Proteome of Pseudomonas putida KT2440 cells after 10 hours in culture

Pseudomonas putida KT2440 is a soil bacterium widely used as a host for converting lignin-derived aromatic compounds into useful chemicals. The study tested soluble aromatic-rich streams from ionic-liquid-treated sorghum biomass as growth substrates. This sample comes from cells grown on a defined carbon source and harvested after 10 hours for whole-cell protein analysis.

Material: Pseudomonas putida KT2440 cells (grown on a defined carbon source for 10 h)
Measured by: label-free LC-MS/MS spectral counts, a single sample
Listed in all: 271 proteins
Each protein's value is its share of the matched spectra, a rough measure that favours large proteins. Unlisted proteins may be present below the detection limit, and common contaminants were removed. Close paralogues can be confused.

| Gene | Accession | Protein name | Share (%) |
| --- | --- | --- | --- |
| tuf1_1 | A0A1B2FDG4 | Elongation factor Tu | 6.6 |
| groL | A0A7Y8D0L7 | Chaperonin GroEL | 2.4 |
| fusA | A0A7W2L371 | Elongation factor G | 2.4 |
| BGP80_21055 | A0A2S3WI47 | 30S ribosomal protein S1 | 2 |
| atpD | A0A2C5WCP9 | ATP synthase subunit beta | 1.8 |
| rpoB | P19175 | DNA-directed RNA polymerase subunit beta | 1.7 |
| dnaK_1 | A0A379KHG8 | Chaperone protein DnaK | 1.7 |
| B8W72_17065 | A0A1Y3KX52 | Pyruvate dehydrogenase E1 component | 1.5 |
| sucC | A0A160GR12 | Succinate--CoA ligase | 1.5 |
| BGP82_17625 | A0A1X1A9G0 | Dihydrolipoyl dehydrogenase | 1.3 |
| rpoC | P19176 | DNA-directed RNA polymerase subunit beta' | 1.3 |
| tig | A0A1L5PN55 | Trigger factor | 1.3 |
| rplL | P0A158 | Large ribosomal subunit protein bL12 | 1.2 |
| rplY | A0A1L5PIR5 | Large ribosomal subunit protein bL25 | 1.2 |
| BL240_09110 | A0A1L5PNK2 | Aconitate hydratase B | 1.2 |
| B8W72_20485 | A0A1Y3KVB4 | alcohol dehydrogenase | 1.2 |
| sucD | A0A0P7D896 | Succinate--CoA ligase | 1.1 |
| H0H12_26960 | A0A179RZW5 | PrkA family serine protein kinase | 1.1 |
| serA | A0AAW4BNC1 | D-3-phosphoglycerate dehydrogenase | 1.1 |
| BL240_17235 | A0A1L5PSE2 | Isocitrate dehydrogenase | 1 |
| KF715C_ch3630 | A0A1L7N682 | Acetyltransferase component of pyruvate dehydrogenase complex | 0.96 |
| H0H12_09860 | A0A7D6A4E5 | Glutaminase-asparaginase | 0.96 |
| H0H12_01095 | A0A7D6A1L4 | Polyamine ABC transporter substrate-binding protein | 0.92 |
| C2H86_25015 | A0A6I6Y778 | NADP-dependent malic enzyme | 0.9 |
| A3L25_005445 | A0A166HTY7 | Ornithine carbamoyltransferase | 0.82 |
| A3L25_003390 | A0A166JLQ9 | Aldehyde dehydrogenase | 0.81 |
| rplD | A0A0P7D631 | Large ribosomal subunit protein uL4 | 0.78 |
| atpA | A0AAW4BWJ5 | ATP synthase subunit alpha | 0.78 |
| rplI | A0A2S3XAP4 | Large ribosomal subunit protein bL9 | 0.75 |
| arcA | P41142 | Arginine deiminase | 0.72 |
| sdhB | A0A160GQP9 | Succinate dehydrogenase iron-sulfur subunit | 0.72 |
| rplA | A0A162C1S5 | Large ribosomal subunit protein uL1 | 0.71 |
| H0H12_19770 | A0A7D5ZPI9 | Zn-dependent hydrolase | 0.67 |
| rplE | A0A1X0ZUJ0 | Large ribosomal subunit protein uL5 | 0.66 |
| rplF | A0A166ITV8 | Large ribosomal subunit protein uL6 | 0.66 |
| rplC | A0A7U6LZ91 | Large ribosomal subunit protein uL3 | 0.65 |
| JEU22_22015 | A0A8I1JJY4 | DUF1329 domain-containing protein | 0.63 |
| BL240_08935 | A0A059UUF3 | DNA-binding protein HU-beta | 0.62 |
| groS | A0A166M7F4 | Co-chaperonin GroES | 0.61 |
| rpoA | Q8L2F8 | DNA-directed RNA polymerase subunit alpha | 0.61 |
| H0H12_22050 | A0A7D6A0P7 | TolC family outer membrane protein | 0.61 |
| ID616_13610 | A0ABD7BKG1 | Electron transfer flavoprotein subunit alpha | 0.61 |
| BGP82_20775 | A0A1X1AHK4 | Branched-chain amino acid ABC transporter substrate-binding protein | 0.61 |
| B8W72_21710 | A0A1Y3KRA4 | Thioredoxin peroxidase | 0.6 |
| rplP | A0A126SAS3 | Large ribosomal subunit protein uL16 | 0.58 |
| B8W72_27220 | A0A1Y3KP94 | Glutamine synthetase | 0.57 |
| pnp | O87792 | Polyribonucleotide nucleotidyltransferase | 0.57 |
| clpB | A0AAW5HIE7 | Chaperone protein ClpB | 0.57 |
| rpsE | A0A2C5V8Z2 | Small ribosomal subunit protein uS5 | 0.55 |
| H0H12_07370 | A0A1Y5KVU5 | Aminotransferase | 0.52 |
| BGP84_18930 | A0A2S3WYK8 | Aspartate ammonia-lyase | 0.52 |
| rpsJ | E2RXN5 | Small ribosomal subunit protein uS10 | 0.52 |
| glyA2_1 | A0A179R858 | Serine hydroxymethyltransferase | 0.52 |
| carB | A0AA37R988 | Carbamoyl phosphate synthase large chain | 0.51 |
| infB | A0A2S3WVV1 | Translation initiation factor IF-2 | 0.51 |
| HB13667_05630 | A0A0P7DDC2 | Amino acid ABC transporter substrate-binding protein | 0.51 |
| hupN | Q7BEQ6 | Dipicolinate synthase | 0.5 |
| A0AA37RI90 | A0AA37RI90 | Pyruvate kinase | 0.49 |
| ilvC | A0A9X8HIA8 | Ketol-acid reductoisomerase (NADP(+)) | 0.48 |
| B8W72_07160 | A0A1Y3LDU9 | Dihydrolipoyllysine-residue succinyltransferase component of 2-oxoglutarate dehydrogenase complex | 0.48 |
| pal | P0A139 | Peptidoglycan-associated lipoprotein | 0.47 |
| rpsB | A0A9X8EGN6 | Small ribosomal subunit protein uS2 | 0.45 |
| H0H12_04380 | A0A179SJT4 | PhoH family protein | 0.44 |
| PPTS312_46530 | A0A7U6M6K7 | Amino acid ABC transporter substrate-binding protein | 0.44 |
| dnaK | A0A2S3WJR1 | Chaperone protein DnaK | 0.44 |
| JEU22_15220 | A0A8I1JIQ7 | GMC family oxidoreductase | 0.43 |
| cspA2 | Q3ZDP3 | Cold shock protein A-2 | 0.43 |
| BGP82_17635 | A0A1X1A9V5 | 2-oxoglutarate dehydrogenase E1 component | 0.43 |
| BGP82_21520 | A0A179QZD1 | Cold-shock protein | 0.42 |
| ndk | A0A1B2FAU2 | Nucleoside diphosphate kinase | 0.42 |
| nusA | A0A4D6X7W0 | Transcription termination/antitermination protein NusA | 0.42 |
| hppD | A0A1L7NCC0 | 4-hydroxyphenylpyruvate dioxygenase | 0.42 |
| pepA | O86436 | Cytosol aminopeptidase | 0.41 |
| B7H17_22330 | A0A1X0ZPX6 | Biotin carboxylase | 0.39 |
| rpsC | A0A1G6EZG0 | Small ribosomal subunit protein uS3 | 0.39 |
| rpsS | E2RXN7 | Small ribosomal subunit protein uS19 | 0.37 |
| BGP82_29480 | A0A1X1AHC2 | Acetolactate synthase | 0.37 |
| rplU | A0A4D6XBR3 | Large ribosomal subunit protein bL21 | 0.37 |
| purL | A0A2S3WR04 | Phosphoribosylformylglycinamidine synthase | 0.36 |
| efp | A0A1Y3KPS4 | Elongation factor P | 0.36 |
| icd | A0A7D5ZY77 | Isocitrate dehydrogenase | 0.36 |
| rpsG | A0A1G6F890 | Small ribosomal subunit protein uS7 | 0.36 |
| HX798_18740 | A0A7Y7ZEA8 | Flagellin | 0.36 |
| rplN | E2RXP1 | Large ribosomal subunit protein uL14 | 0.35 |
| B7H17_26580 | A0A1X0ZM16 | Elongation factor Tu | 0.35 |
| C2H86_17725 | A0A6I6Y3E3 | Succinate dehydrogenase flavoprotein subunit | 0.35 |
| rplX | E2RXP2 | Large ribosomal subunit protein uL24 | 0.35 |
| htpG | A0A2C5VF57 | Chaperone protein HtpG | 0.35 |
| pgk_2 | A0A0N8HFJ1 | Phosphoglycerate kinase | 0.34 |
| ppsA | A0A7U6RBW9 | Phosphoenolpyruvate synthase | 0.34 |
| rpsH | A0A1X0ZUI4 | Small ribosomal subunit protein uS8 | 0.33 |
| BL240_03690 | A0A1L5PKB0 | Glycine/betaine ABC transporter substrate-binding protein | 0.33 |
| BGP82_15935 | A0A1X0ZUR9 | dihydrouracil dehydrogenase (NAD(+)) | 0.33 |
| BL240_17215 | A0A1L5PSF4 | ATP-dependent Clp protease ATP-binding subunit ClpA | 0.33 |
| acpP_1 | A0A1B2F1I5 | Acyl carrier protein | 0.33 |
| PPUN14671_41560 | A0AA37RBH5 | Branched-chain-amino-acid aminotransferase | 0.32 |
| A3L25_025105 | A0A166M635 | DNA binding protein | 0.32 |
| JEU22_23920 | A0A8I1EJP7 | Glutamate/aspartate ABC transporter substrate-binding protein | 0.32 |
| GN299_26705 | A0A1X0Z990 | Glyceraldehyde-3-phosphate dehydrogenase | 0.32 |
| rplB | A0A1X0ZUI8 | Large ribosomal subunit protein uL2 | 0.31 |
| EFK07_20240 | A0A3M8SYC0 | 5-aminovalerate aminotransferase DavT | 0.31 |
| EFK07_16010 | A0A3M8T1R5 | Bifunctional protein PutA | 0.31 |
| aspS | A0A7W2L224 | Aspartate--tRNA(Asp/Asn) ligase | 0.31 |
| clpX | A0A1L5PN18 | ATP-dependent Clp protease ATP-binding subunit ClpX | 0.31 |
| BGP82_11770 | A0A1X1AGT7 | Fructose-1,6-bisphosphate aldolase | 0.31 |
| alaS | A0A379KM97 | Alanine--tRNA ligase | 0.3 |
| hpf | P0A148 | Ribosome hibernation promoting factor | 0.3 |
| H0H12_28155 | A0A7D6A4P6 | Retention module-containing protein | 0.3 |
| BGP82_27625 | A0A2S3WK85 | Electron transfer flavoprotein subunit beta | 0.29 |
| rpsQ | A0A7U6RAU8 | Small ribosomal subunit protein uS17 | 0.29 |
| etfB_2 | A0A379KR72 | Electron transfer flavoprotein subunit beta | 0.29 |
| H0H12_13770 | A0A1Y5KXH7 | Type VI secretion system tube protein Hcp | 0.29 |
| A0A1B2FE95 | A0A1B2FE95 | Glutarate-semialdehyde dehydrogenase DavD | 0.29 |
| H0H12_00380 | A0A179RMV5 | HU family DNA-binding protein | 0.29 |
| atpG | A0A059UTS8 | ATP synthase gamma chain | 0.28 |
| rplK | A0AAW5HKI5 | Large ribosomal subunit protein uL11 | 0.27 |
| rne | A0A4D6X5V1 | Ribonuclease E | 0.27 |
| rpsN | E2RY88 | Small ribosomal subunit protein uS14 | 0.26 |
| KF715C_ch57440 | A0A1L7NLK4 | Thioredoxin | 0.26 |
| IEC33019_2436 | A0A1B2F757 | Tripartite tricarboxylate transporter family receptor | 0.26 |
| H0H12_19785 | A0A7D5ZY86 | dihydrouracil dehydrogenase (NAD(+)) | 0.26 |
| E6B08_28050 | A0A4D6XGH0 | Poly(Hydroxyalkanoate) granule-associated protein | 0.26 |
| adk | P0A137 | Adenylate kinase | 0.25 |
| BGP82_00905 | A0A179SJ69 | Peptidylprolyl isomerase | 0.24 |
| B8W72_17140 | A0A1Y3L502 | Formaldehyde dehydrogenase, glutathione-independent | 0.24 |
| B8W72_07130 | A0A1Y3LFZ2 | Citrate synthase | 0.24 |
| rpsI | A0A059UX71 | Small ribosomal subunit protein uS9 | 0.24 |
| argG | A0A059V178 | Argininosuccinate synthase | 0.24 |
| BL240_05095 | A0A1L5PLE5 | Porin | 0.22 |
| A3L25_023595 | A0A162A5S4 | Ribonucleoside-diphosphate reductase | 0.22 |
| lon-1 | A0A6S5TC59 | Lon protease | 0.22 |
| metK | A0A6S5D3B6 | S-adenosylmethionine synthase | 0.22 |
| H0H12_17360 | A0A7D5VUL0 | Universal stress protein | 0.21 |
| rplQ | A0A2Z4RJY9 | Large ribosomal subunit protein bL17 | 0.21 |
| rplO | A0A083UTK9 | Large ribosomal subunit protein uL15 | 0.21 |
| KF715C_ch58640 | A0A1L7NLX8 | Pyruvate carboxylase | 0.21 |
| BL240_20990 | A0A1L5PUB8 | Cysteine synthase | 0.21 |
| mreB | A0A059UWH0 | Cell shape-determining protein MreB | 0.2 |
| A3L25_018255 | A0A161YAY5 | DNA binding protein | 0.2 |
| H4C47_22365 | A0A7W2L531 | Aldolase | 0.2 |
| guaA | A0A1L7N8E7 | GMP synthase [glutamine-hydrolyzing] | 0.2 |
| typA | A0A1B2FCA8 | Large ribosomal subunit assembly factor BipA | 0.2 |
| DKY63_13245 | A0A2Z4RIM3 | Aspartokinase | 0.2 |
| frr | A0A1L5PKQ8 | Ribosome-recycling factor | 0.2 |
| rplV | E2RXN8 | Large ribosomal subunit protein uL22 | 0.2 |
| sutA | A0A166JJ51 | Transcriptional regulator SutA | 0.19 |
| rho | A0A4R5STB5 | Transcription termination factor Rho | 0.19 |
| rpsD | A0A2S3W7A3 | Small ribosomal subunit protein uS4 | 0.19 |
| dadA | A0A3M8SLH9 | D-amino acid dehydrogenase | 0.18 |
| ettA | A0A1L5PIM6 | Energy-dependent translational throttle protein EttA | 0.18 |
| HB13667_21815 | A0A0P7CI01 | Cystine transporter subunit | 0.18 |
| sodB | P09223 | Superoxide dismutase [Fe] | 0.18 |
| B7H17_00745 | A0A1X1A6T6 | Potassium binding protein Kbp | 0.18 |
| rplT | A0A1G6AEI1 | Large ribosomal subunit protein bL20 | 0.18 |
| H0H12_05955 | A0A7D5VZA3 | Cytochrome C | 0.18 |
| rpsU | P0A166 | Small ribosomal subunit protein bS21 | 0.18 |
| BGP84_23445 | A0A0P7DDJ7 | Fumarate hydratase class I | 0.18 |
| M8C81_04135 | A0AAW5HBV8 | Isocitrate dehydrogenase | 0.17 |
| rplS | A0A1B2FAC9 | Large ribosomal subunit protein bL19 | 0.17 |
| gprE | Q5BVD5 | Protein GrpE | 0.17 |
| glnK | A0A059V654 | Nitrogen regulatory protein P-II 1 | 0.17 |
| rpsF | A0A177SUT5 | Small ribosomal subunit protein bS6 | 0.16 |
| rplJ | A0A1B2FDL0 | Large ribosomal subunit protein uL10 | 0.16 |
| guaB | A0A6I6XM14 | Inosine-5'-monophosphate dehydrogenase | 0.16 |
| H4C47_21060 | A0A7W2QKP8 | Carbonic anhydrase | 0.16 |
| rpsM | E2RXP8 | Small ribosomal subunit protein uS13 | 0.16 |
| groEL | P48216 | Chaperonin GroEL | 0.16 |
| clpP | A0A177ST52 | ATP-dependent Clp protease proteolytic subunit | 0.16 |
| rpmC | A0A1Q9R050 | Large ribosomal subunit protein uL29 | 0.16 |
| BGP82_24895 | A0A179SCU1 | Dipeptidase | 0.16 |
| pheT | A0A1L7NFA3 | Phenylalanine--tRNA ligase beta subunit | 0.15 |
| BGP82_23440 | A0A1Y5L1J4 | methylmalonate-semialdehyde dehydrogenase (CoA acylating) | 0.15 |
| PPTS312_43800 | A0A0P7CQI2 | Glutaredoxin | 0.15 |
| JEU22_14895 | A0A8I1EG93 | Extracellular solute-binding protein | 0.15 |
| H4C47_01165 | A0A7W2QH19 | NADP-dependent malic enzyme | 0.15 |
| BGP82_04040 | A0A0P7D5K0 | enoyl-CoA hydratase | 0.14 |
| rplR | A0A2D1T0Y7 | Large ribosomal subunit protein uL18 | 0.14 |
| iscS | A0A3M8S247 | Cysteine desulfurase IscS | 0.14 |
| prs | A0A2S3W9W2 | Ribose-phosphate pyrophosphokinase | 0.14 |
| mmsA_1 | A0A1B2FB12 | methylmalonate-semialdehyde dehydrogenase (CoA acylating) | 0.13 |
| M8C81_09115 | A0AAW5HEQ6 | Acetyl-CoA C-acyltransferase family protein | 0.13 |
| lysS | A0A2S3XF83 | Lysine--tRNA ligase | 0.13 |
| H0H12_28085 | A0A179RTF9 | TIGR02647 family protein | 0.13 |
| H0H12_27980 | A0A7D5VYL6 | CBS domain-containing protein | 0.13 |
| C2H86_20705 | A0A6I6Y2W6 | NADH:flavin oxidoreductase/NADH oxidase | 0.12 |
| BGP84_00795 | A0A2S3X8B8 | S-(hydroxymethyl)glutathione dehydrogenase | 0.12 |
| purA | A0A1X0ZYD9 | Adenylosuccinate synthetase | 0.12 |
| BGP82_22530 | A0A179RBU1 | Peptidyl-prolyl cis-trans isomerase | 0.12 |
| argS | A0A524BNL7 | Arginine--tRNA ligase | 0.11 |
| glyS | A0AAD0L1Z5 | Glycine--tRNA ligase beta subunit | 0.11 |
| rpoD | P52327 | RNA polymerase sigma factor RpoD | 0.11 |
| PPTS312_23040 | A0A7U6RC65 | Sulfite reductase | 0.11 |
| aceE-2 | A0A7U6LZ30 | Pyruvate dehydrogenase E1 component | 0.11 |
| WP8W18C01_39510 | A0A6S5D7V9 | Branched chain amino acid ABC transporter substrate-binding protein | 0.11 |
| asd | A0A4D6XB48 | Aspartate-semialdehyde dehydrogenase | 0.11 |
| pgi | A0A379KH66 | Glucose-6-phosphate isomerase | 0.11 |
| E6B08_24325 | A0A4D6XB08 | OmpH family outer membrane protein | 0.11 |
| leuB | A0A6S5TL68 | 3-isopropylmalate dehydrogenase | 0.11 |
| PPTS312_38110 | A0A7U6M4Q2 | NADH-quinone oxidoreductase subunit F | 0.11 |
| aceA | A0AAW5HDN7 | Isocitrate lyase | 0.11 |
| M8C81_25850 | A0AAW5HS45 | Nitroreductase family protein | 0.11 |
| recA | Q07447 | Protein RecA | 0.11 |
| B8W72_05590 | A0A1Y3LHW9 | Glucose-1-phosphate thymidylyltransferase | 0.11 |
| ftnA | P77930 | Bacterial ferritin | 0.096 |
| hflC | A0A2C5WCU6 | Protein HflC | 0.096 |
| nusG | A0A2S3W6J1 | Transcription termination/antitermination protein NusG | 0.096 |
| rpmF | A0A379PPG5 | Large ribosomal subunit protein bL32 | 0.096 |
| ppnP | A0A3E1UJI6 | Pyrimidine/purine nucleoside phosphorylase | 0.096 |
| PPTS312_15520 | A0A7U6M0G4 | Homoserine dehydrogenase | 0.096 |
| GN299_31200 | A0A7V8J138 | H-NS histone family protein | 0.096 |
| C1S65_14195 | A0AAD0L767 | Saccharopine dehydrogenase | 0.096 |
| JEU22_22005 | A0A8I1EIY7 | Fatty acid--CoA ligase | 0.096 |
| M8C81_03720 | A0AAW5HGL7 | DNA starvation/stationary phase protection protein | 0.096 |
| rpsL | A0A0P7CXX8 | Small ribosomal subunit protein uS12 | 0.096 |
| BL240_23855 | A0A1L5PVV0 | fumarylacetoacetase | 0.096 |
| BGP82_18845 | A0A2S3WPN7 | ABC transporter substrate-binding protein | 0.096 |
| E6B08_08060 | A0A4D6XAF3 | Glutamate-pyruvate aminotransferase AlaA | 0.096 |
| C2H86_00610 | A0A6I6XSM1 | Histidine triad nucleotide-binding protein | 0.096 |
| fabB | A0A6S5CV58 | 3-oxoacyl-[acyl-carrier-protein] synthase 1 | 0.096 |
| HX798_25500 | A0A7Y7ZEP6 | Aspartate aminotransferase family protein | 0.096 |
| cysS | A0A8I1EEE1 | Cysteine--tRNA ligase | 0.086 |
| BGP82_02155 | A0A2J7YFF6 | O-acetylhomoserine aminocarboxypropyltransferase | 0.086 |
| ID616_24025 | A0ABD7BAL3 | Probable periplasmic serine endoprotease DegP-like | 0.086 |
| purB | A0A7W2QHM8 | Adenylosuccinate lyase | 0.086 |
| H0H12_21530 | A0A1Y5L0U1 | Sigma-54-dependent Fis family transcriptional regulator | 0.086 |
| A0A1Q9QUN2 | A0A1Q9QUN2 | Phospho-2-dehydro-3-deoxyheptonate aldolase | 0.086 |
| BGP82_11445 | A0A1X1AGY6 | Amino acid ABC transporter substrate-binding protein | 0.075 |
| BGP82_06215 | A0A1X1AE04 | Peptidase S41 | 0.075 |
| BGP82_24965 | A0A1X1AD88 | Choline ABC transporter ATP-binding protein | 0.075 |
| B8W72_05605 | A0A1Y3LFQ7 | Glycosyl transferase | 0.075 |
| H0H12_04020 | A0A179RWU1 | Carbon starvation protein A | 0.075 |
| DKY63_12440 | A0A083UGN5 | Chemotaxis protein CheW | 0.075 |
| EFK07_26470 | A0A3M8SJV9 | Methyl-accepting chemotaxis protein | 0.075 |
| PPTS312_49580 | A0A7U6REV0 | MaoC family dehydratase | 0.075 |
| rpsK | E2RY49 | Small ribosomal subunit protein uS11 | 0.075 |
| argB | A0A2S3W839 | Acetylglutamate kinase | 0.075 |
| ID616_06800 | A0A1L7N9C7 | Alginate biosynthesis protein AlgA | 0.075 |
| B7H17_14935 | A0A1X0ZV82 | Cytochrome c1 | 0.075 |
| JEU22_15980 | A0A8I1JK97 | Sarcosine oxidase subunit alpha | 0.075 |
| C1S65_06980 | A0AAD0L7Y5 | Acetolactate synthase large subunit | 0.075 |
| fur | Q52083 | Ferric uptake regulation protein | 0.075 |
| E6B08_29905 | A0A4D6XKR2 | Biotin carboxylase | 0.075 |
| AYO28_00985 | A0A177SCX0 | Alkyl hydroperoxide reductase C | 0.064 |
| prlC | A0A7Y8D157 | oligopeptidase A | 0.064 |
| purC | A0A2Z4RSN1 | Phosphoribosylaminoimidazole-succinocarboxamide synthase | 0.064 |
| pyrG | A0A2C5W8R4 | CTP synthase | 0.064 |
| rpoS | A0A2C5VVK6 | RNA polymerase sigma factor RpoS | 0.064 |
| KF715C_ch17190 | A0A1L7NA26 | Glutamate dehydrogenase | 0.064 |
| ccoP | A0A2Z4RR83 | Cbb3-type cytochrome c oxidase subunit | 0.054 |
| E6B08_06380 | A0A2D1TQU0 | Cold-shock protein | 0.054 |
| rpsR | A0A9X8HIN2 | Small ribosomal subunit protein bS18 | 0.054 |
| M8C81_15580 | A0AAW5HIQ0 | NADP-dependent glyceraldehyde-3-phosphate dehydrogenase | 0.054 |
| ID616_04630 | A0ABD7BFF3 | Inositol-1-monophosphatase | 0.054 |
| B8W72_09265 | A0A1Y3LIW9 | Chemotaxis protein CheA | 0.054 |
| accA | A0A1X1A5N8 | Acetyl-coenzyme A carboxylase carboxyl transferase subunit alpha | 0.054 |
| hisS | A0A179R6V1 | Histidine--tRNA ligase | 0.054 |
| atpF | A0A2S3W7W9 | ATP synthase subunit b | 0.054 |
| proS | A0A0P7CY08 | Proline--tRNA ligase | 0.054 |
| B7H17_15895 | A0A1X0ZU29 | Aminotransferase | 0.043 |
| PPTS312_43450 | A0A0P7CTA8 | OmpA-like domain-containing protein | 0.043 |
| hslU | A0A2S3W8X4 | ATP-dependent protease ATPase subunit HslU | 0.043 |
| HX798_20845 | A0A7Y7ZD22 | 3-methylmercaptopropionyl-CoA dehydrogenase | 0.043 |
| leuS | A0A800MRF1 | Leucine--tRNA ligase | 0.043 |
| rpoN | P0A172 | RNA polymerase sigma-54 factor | 0.043 |
| cyoA | Q9WWR1 | Cytochrome bo(3) ubiquinol oxidase subunit 2 | 0.043 |
| JEU22_07665 | A0A8I1EC39 | NADPH:quinone reductase | 0.032 |
| BGP82_14910 | A0A1X1AFF3 | AMP nucleosidase | 0.032 |
| ileS | A0A2S3XBC4 | Isoleucine--tRNA ligase | 0.032 |
| gcvT-2 | A0A6S5EG19 | aminomethyltransferase | 0.032 |
| arcC | A0A7D6A1Z5 | Carbamate kinase | 0.032 |
| dgcA | A0AAW5HRF6 | Dimethylglycine demethylation protein DgcA | 0.032 |

Translation elongation factors, ribosomal proteins, the GroEL and DnaK chaperones, and the pyruvate dehydrogenase and TCA-cycle enzymes lead the list, as expected for actively growing cells. Amino acid catabolic enzymes also rank high, including arginine deiminase, ornithine carbamoyltransferase, glutaminase-asparaginase and aspartate ammonia-lyase. Several protein names come from annotations of closely related Pseudomonas strains rather than from KT2440 gene names.